Homo sapiens ZNF503 – Zinc finger protein 503

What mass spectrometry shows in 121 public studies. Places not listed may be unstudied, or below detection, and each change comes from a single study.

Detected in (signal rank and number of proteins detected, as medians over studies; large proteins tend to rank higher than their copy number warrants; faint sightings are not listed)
- prostate  #970 of 2500 (1 study)
- pancreatic cancer cell lines  #1300 of 3500 (1 study)
- colon cancer cells  #1800 of 6100 (1 study)
- HEK293T cells  #2400 of 5500 (29 studies, middle half 2000 to 3200)
- Merkel cell carcinoma xenograft tumor (Homo sapiens with Mus musculus)  #3600 of 11000 (1 study)
- pluripotent stem cell-derived neurons  #2200 of 4100 (1 study)
- HEK293T cells (Homo sapiens with Severe acute respiratory syndrome coronavirus 2)  #2600 of 5200 (1 study)
- RKO cells  #3000 of 7000 (1 study)
- 22Rv1 cells  #2600 of 5200 (3 studies, 1600 to 4500)
- 293T cells  #3200 of 7600 (1 study)
- PC-3 cells  #3000 of 6900 (7 studies, 1900 to 5400)
- 293T cells (Homo sapiens with Severe acute respiratory syndrome coronavirus 2)  #3200 of 7600 (1 study)
- HEK293 cells  #3100 of 7000 (13 studies, middle half 1600 to 4000)
- NCI-H660 cells  #3800 of 9500 (1 study)
- A549-ACE2 cells  #3000 of 5100 (1 study)
- A549-ACE2 cells (Homo sapiens with Severe acute respiratory syndrome coronavirus 2)  #3200 of 5200 (1 study)
- Flp-In 293 cells  #3900 of 7700 (1 study)
- skeletal muscle  #3200 of 5100 (1 study)
- stem cell-derived islets  #3100 of 4700 (1 study)
- HFFF-TERT fibroblasts (Homo sapiens with human cytomegalovirus)  #3500 of 5800 (1 study)
- MFM223 and MDA-MB-231 cells  #4000 of 6900 (1 study)
- embryoid bodies  #4300 of 7200 (1 study)
- Huh7 cells  #4500 of 7600 (1 study)
- Huh7 cells (Homo sapiens with Severe acute respiratory syndrome coronavirus 2)  #4500 of 7600 (1 study)
- SW620 cells  #4600 of 7200 (1 study)
- K029A cells  #4500 of 6600 (1 study)
- articular chondrocytes  #4800 of 7200 (1 study)
- iPSC-derived neural cells  #5100 of 8300 (1 study)
- HCT116 cells  #5300 of 7600 (2 studies, 5100 to 5400)
- SK-MEL-28 cells  #6500 of 11000 (1 study)
- lentoid bodies  #5900 of 8700 (1 study)
- MAST109 cells  #6000 of 8700 (1 study)
- 1321N1 cells  #6700 of 11000 (1 study)
- MDA-MB-468 cells  #6800 of 11000 (1 study)
- LS180 cells  #6900 of 11000 (1 study)

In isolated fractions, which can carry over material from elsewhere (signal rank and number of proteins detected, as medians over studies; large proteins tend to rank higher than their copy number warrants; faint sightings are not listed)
- HEK293F cells, nucleus  #450 of 5100 (1 study)

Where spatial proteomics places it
- cytosol (UniProt gives nucleus)  U2OS cells, HEK293 cells
- nucleus  NCI-H2009 cells
- nucleosol  MCF7 cells

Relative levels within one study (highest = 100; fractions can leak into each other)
- prostate cancer cell lines 100, large intestine cancer cell lines 42, ovary cancer cell lines 41, stomach cancer cell lines 35, down to haematopoietic and lymphoid cancer cell lines 14
- BT-549 cells 100, HCC1187 cells 66, LCC2 cells 56, HCC1954 cells 51, down to MCF7 cells 30
- MDA-MB-157 cells 100, BT-20 cells 79, HCC1419 cells 74, T47D cells 70, down to HCC38 cells 37
- BT-549 cells 100, MDA-MB-453 cells 81, HCC2157 cells 56, HCC1599 cells 49, down to HCC1937 cells 38
- RKO cells 100, HT-29 cells 31, induced pluripotent stem cells 10
- MOLT-14 cells 100, COG-LL-332h cells 73, MOLT-16 cells 72, MOLT-17 cells 63, down to TMD5 cells 18
- HEK293T cells 100, Jurkat cells 26, CAL-33 cells 7, SK-N-AS cells 7
- HEK293T cells 100, HCT116 cells 15, U2OS cells 14, RPE1 cells 12

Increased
- human A375 melanoma cells | gemcitabine (20 nM, 24 h) vs untreated | 2-fold (n=3)
- human A375 melanoma cells | vemurafenib (24 h) vs untreated | 2.9-fold (n=3)
- human A549 cells | influenza A virus infection (18 h) vs mock | 1.6-fold (n=3)
- human acute myeloid leukaemia cells | TGS1 knockdown vs control shRNA | quantified only in TGS1 knockdown (n=3)
- differentiated polarized monolayers of human ARPE-19 cells | LPS (24 h) vs untreated | 1.3-fold (n=3)
- human cultured cells | cysteine vs untreated | 1.6-fold (n=3)
- embryoid bodies differentiated from human hi12 iPSCs vs human hi12 induced pluripotent stem cells | embryoid bodies vs iPSCs | 13-fold (n=3)
- embryoid bodies differentiated from human H9 embryonic stem cells vs human H9 embryonic stem cells | embryoid body differentiation vs undifferentiated stem cells | 1.8-fold (n=3)
- embryoid bodies differentiated from human HS980 embryonic stem cells vs human HS980 embryonic stem cells | embryoid body differentiation vs undifferentiated stem cells | 2.8-fold (n=3)
- urea-soluble insoluble fraction of human HEK293 cells transfected with huntingtin exon 1 constructs | Httex1 72Q-GFP vs GFP alone | 4.4-fold (n=3)
- human Flp-In T-REx HEK293 cells inducibly expressing V5-FLAG-tagged GCase or empty vector | L444P GCase overexpression vs empty vector | 1.7-fold (n=2)
- human HEK293T cells | chronic heat stress 39 °C for 1 day vs 37 °C, wild type | 2.1-fold (n=3)
- human HEK293T cells | chronic heat stress 39 °C for 4 days vs 37 °C, wild type | 3.2-fold (n=3)
- human HEK293T cells | chronic heat stress 39 °C for 4 days vs 37 °C, Hsp90α knockout | 2.7-fold (n=3)
- human HEK293T cells | chronic heat stress 39 °C for 1 day vs 37 °C, Hsp90β knockout | 1.9-fold (n=3)
- human HEK293T cells | chronic heat stress 39 °C for 4 days vs 37 °C, Hsp90β knockout | 3-fold (n=3)
- human HEK293T cells | MG132 vs DMSO in complete medium | 2.1-fold (n=4)
- human HEK293T cells | MG132 vs DMSO in cysteine-free medium | 1.9-fold (n=4)
- human HFFF-TERT fibroblasts | MG132 (from 2 h after infection) vs no MG132, in vaccinia virus infection at 12 h | 5.6-fold (n=3)
- human IMR90 lung fibroblasts | 8 uM Bortezomib (4 h) vs untreated, proliferative cells | 1.6-fold (n=4)
- human IMR90 lung fibroblasts | 8 uM Bortezomib (4 h) vs untreated, senescent cells | 2.3-fold (n=4)
- human induced pluripotent stem cells differentiated into keratinocytes in culture | day 17 of differentiation vs day 0 | quantified only in Day 17 (n=5)
- human induced pluripotent stem cells differentiated into keratinocytes in culture | passage 0 vs day 17 of differentiation | 2.1-fold (n=5)
- human PaTu-8902 pancreatic cancer cells | 5 uM brequinar (24 h) vs DMSO | 1.9-fold (n=3)
- human PaTu-8902 pancreatic cancer cells | 500 nM brequinar (7 days) vs DMSO | 1.6-fold (n=3)
- human PaTu-8902 pancreatic cancer cells | 5 uM brequinar (7 days) vs DMSO | 2.5-fold (n=3)
- human PC3 prostate cancer cells vs human RWPE-1 benign prostate epithelial cells | PC3 prostate cancer cells vs benign RWPE-1 cells, both in MEM | 1.6-fold (n=3)
- human prostate cancer cell line clones edited with CRISPR-Cas9 | METTL1 knockout vs control | 1.9-fold (n=8)
- tissue-engineered human veins | reconditioning with whole blood vs decellularized | 1.5-fold (n=15)

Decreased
- human A431 epidermoid carcinoma cells | gefitinib (48 h) vs untreated, both with BCL6 siRNA | 1.4-fold (n=3)
- human A549 lung epithelial cells | A. baumannii outer membrane vesicles (100 μg/ml, 3 h) vs PBS | 2-fold (n=5)
- human A549-ACE2 cells | SARS-CoV-2 infection (24 h) vs mock | 1.9-fold (n=4)
- brain organoids derived from human induced pluripotent stem cells | prototypic OROV BeAn infection vs mock | quantified only in Mock (n=3)
- brain organoids derived from human induced pluripotent stem cells | novel reassortant OROV infection vs mock | quantified only in Mock (n=3)
- cultured human cells | Toxoplasma gondii infection vs uninfected | 1.7-fold (n=6)
- human HCT116 colorectal cancer cells | BRG1 knockout after 8 months vs early time point | 1.8-fold (n=2)
- human HCT116 cells with auxin-inducible degron-tagged UPF1 | auxin-induced UPF1 depletion (18 h) vs DMSO | 1.5-fold (n=5)
- human HCT116 cells with auxin-inducible degron-tagged UPF1 | auxin-induced UPF1 depletion (24 h) vs DMSO | 1.7-fold (n=4)
- human HEK293 Flp-In T-REx cells with tetracycline-induced KRAS-APEX2 fusion | KRAS G12D vs wild-type KRAS expression | 1.6-fold (n=3)
- human HEK293 Flp-In T-REx cells with tetracycline-induced KRAS-APEX2 fusion | KRAS G13D vs wild-type KRAS expression | 1.6-fold (n=3)
- human HEK293 cells | BI03058451 (1 µM, 24 h) vs DMSO | 1.9-fold (n=3)
- human HEK293 cells | cycloheximide (100 µg/ml, 24 h) vs DMSO | 1.9-fold (n=3)
- human HEK293 cells | CC-885 (1 µM, 24 h) vs DMSO | 1.8-fold (n=3)
- human HEK293T cells | NDUFB10 knockout vs wild type | 1.9-fold (n=3)
- human HFFF-TERT fibroblasts | vaccinia virus 6 h vs 18 h mock | 1.8-fold (n=3)
- human HFFF-TERT fibroblasts | vaccinia virus 8 h vs 18 h mock | 1.9-fold (n=3)
- human HFFF-TERT fibroblasts | vaccinia virus 12 h vs 18 h mock | 2-fold (n=3)
- human HFFF-TERT fibroblasts | vaccinia virus 18 h vs 18 h mock | 1.9-fold (n=3)
- total lysate of human IMR90 lung fibroblasts | replicative senescent vs proliferative | quantified only in Proliferative (n=4)
- proliferative early-passage human IMR90 lung fibroblasts | Inflachromene (5 days) vs untreated | quantified only in untreated (n=3)
- human IMR90 lung fibroblasts | replicative senescent vs proliferative cells | 1.6-fold (n=4)
- human IMR90 lung fibroblasts | replicative senescence vs proliferative | 2.7-fold (n=4)
- human IMR90 lung fibroblasts | replicative senescence vs proliferative, both treated with 8 uM Bortezomib for 4 h | 1.9-fold (n=4)
- human induced pluripotent stem cells 201B7 vs human dermal fibroblasts HDF1388 in culture | iPSC 201B7 vs parental dermal fibroblasts | quantified only in Fibroblasts (n=3)
- human K029A melanoma cells | pitavastatin (24 h) vs DMSO, in BRAF-inhibitor resistant cells | 1.5-fold (n=3)
- human K029A melanoma cells | chronic BRAF-inhibitor resistant vs parental, both DMSO-treated | 2.3-fold (n=3)
- human LNCaP prostate cancer cells vs human RWPE-1 benign prostate epithelial cells | LNCaP prostate cancer cells vs benign RWPE-1 cells, both in MEM | quantified only in RWPE-1 MEM (n=3)
- human NCI-H1944 lung adenocarcinoma cells | IFN-γ (24 h) vs no IFN-γ, both with PTP4A1 siRNA | 1.3-fold (n=3)
- human NCI-H1944 lung adenocarcinoma cells | IFN-γ (48 h) vs no IFN-γ, both with PTP4A1 siRNA | 1.4-fold (n=3)
- human NCI-H660 cells | compound T (48 h) vs DMSO | 1.9-fold (n=3)
- human PC-3 prostate cancer cells | long-term zinc treatment vs untreated | 2.9-fold (n=3)
- human PC3 cells | compound T (48 h) vs DMSO | 6.7-fold (n=3)
- human PC-3 prostate cancer cells | β-boswellic acid (50 µM, 48 h) vs untreated | 1.9-fold (n=3)
- human RWPE-1 benign prostate epithelial cells | KSFM vs MEM culture medium in RWPE-1 cells | 2.2-fold (n=3)
- human SW1222 colorectal cancer cells | acidic pH 6.4 vs pH 7.4, both in hypoxia | 2.7-fold (n=3)
- intact dorsal forebrain-enriched telencephalic organoids grown from human H9 embryonic stem cells | day 60 vs day 40 | 2.4-fold (n=3)
- human U2OS osteosarcoma cells | Nutlin-3a (24 h) vs DMSO, in parental cells | 3.2-fold (n=10)
- human U2OS osteosarcoma cells | Nutlin-3a (24 h) vs DMSO, in RFX7 knock-out cells | 2.3-fold (n=10)
- human U2OS cells | EL133 vs DMSO | 1.8-fold (n=4)
- human U2OS cells | Bardoxolone vs DMSO | 2.1-fold (n=4)
- human UM-Chor1 chordoma cells expressing Cas9 | TBXT-inhibiting DARPin D4 vs control DARPin E3_5, both with IGFBP3 knockout | quantified only in IGFBP3 KO (n=3)
- human VCaP prostate cancer cells after 2 days in hormone-deprived medium | 1 nM R1881 for 14 h vs DMSO | 2.3-fold (n=3)
- human VCaP prostate cancer cells after 2 days in hormone-deprived medium | 1 nM R1881 for 28 h vs DMSO | 2.6-fold (n=3)

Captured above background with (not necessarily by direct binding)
- streptavidin pull-downs of proximity-labelled proteins from cultured human cells expressing BirA* | BirA*-FOXB2 BioID vs BirA* alone | quantified only in FOXB2 BioID (n=3)
- streptavidin pull-downs of biotinylated proteins from fixed human cultured cells | XIST RNA FISH+ labeling vs control | 2.3-fold (n=3)
- His-PARP10 pull-downs from human HCT116 cell lysate | PARP10 pull-down vs control pull-down | quantified only in PARP10 (n=4)
- APEX proximity-labelling streptavidin pull-downs from human HEK293 cells expressing mu-opioid receptor | EYA4-APEX vs cytosolic APEX | 5-fold (n=3)
- Halo-tag affinity purifications from transiently transfected human 293T cells | Halo-SAP25 1-200 pull-down vs Halo alone | quantified only in SAP25 1-200 (n=2)
- streptavidin pull-downs of biotinylated proteins from human HEK293T cells | N-terminal BirA-PAX3-FOXO1 proximity labelling vs BirA alone | 3.2-fold (n=4)
- streptavidin pull-downs of biotinylated proteins from human HEK293T cells | C-terminal BirA-PAX3-FOXO1 proximity labelling vs BirA alone | 6.1-fold (n=4)
- streptavidin pull-downs of biotinylated proteins from human HEK293T cells expressing BioID-Myc constructs | BioID-Myc-EYA4 pull-down vs BioID-Myc alone | 31-fold (n=4)
- streptavidin pull-downs of biotinylated proteins from human HEK293T cells expressing miniTurbo fusions | ZNF746 miniTurbo pull-down (DMSO) vs NLS-miniTurbo control | 6.7-fold (n=3)
- anti-FLAG/STREP affinity purifications from human HEK293T cells | FLAG-STREP-Elongin-C/MYC-Elongin-B pull-down vs FLAG-STREP empty vector pull-down | quantified only in Elongin-C bait (n=3)
- streptavidin pull-downs of biotinylated proteins from live human HEK293T cells expressing APEX2 constructs | APEX2-lamin A fusion vs free APEX2 | 3.2-fold (n=4)
- anti-FLAG pull-downs from human HEK293T cells | NUDT5 Y74F-3xFlag pull-down vs untagged control pull-down | 2.3-fold (n=3, technical repeats)
- streptavidin pull-downs from human U87MG glioma cells | surface-biotinylated capture vs control capture, normoxia | 3.7-fold (n=3)

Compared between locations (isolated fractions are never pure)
- Homo sapiens HEK293F cells | nuclear fraction vs cytoplasmic fraction | 24-fold higher (n=4)
- Homo sapiens | Huh-7 Lunet hepatoma cells vs HEK293 cells | quantified only in HEK293 (n=4)
- Homo sapiens | PC3 vs 22RV1 cells, both vehicle controls in full medium | 2.6-fold lower (n=2)
- Homo sapiens | RKO cells vs iPSCs | 10-fold higher (n=3)

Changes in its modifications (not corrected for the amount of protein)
- K209 acetylation (Q96F45): human HAP1 cells | MS-275 (3 µM, 24 h) vs untreated | 1.3-fold higher (n=3)
- K209 acetylation (Q96F45): human HAP1 cells | HDAC3 knockout with catalytically inactive HDAC3 vs wild type | 1.8-fold lower (n=3)
- S102 phosphorylation (Q96F45): human BT-474 cells | 10% serum (10 min) vs untreated | 1.6-fold higher (n=4)
- S102 phosphorylation (Q96F45): human cardiac myocytes (HCM) in culture | 10% serum (10 min) vs untreated | 1.9-fold higher (n=4)
- S102 phosphorylation (Q96F45): human DLD-1 cells | 10% serum (10 min) vs untreated | 2.5-fold higher (n=4)
- S102 phosphorylation (Q96F45): human HaCaT cells | 10% serum (10 min) vs untreated | 2.5-fold higher (n=4)
- S111 phosphorylation (Q96F45): human ML-1 cells | 10% serum (10 min) vs untreated | 1.8-fold lower (n=4)
- T99 phosphorylation (Q96F45): human ML-1 cells | 10% serum (10 min) vs untreated | 7.5-fold higher (n=4)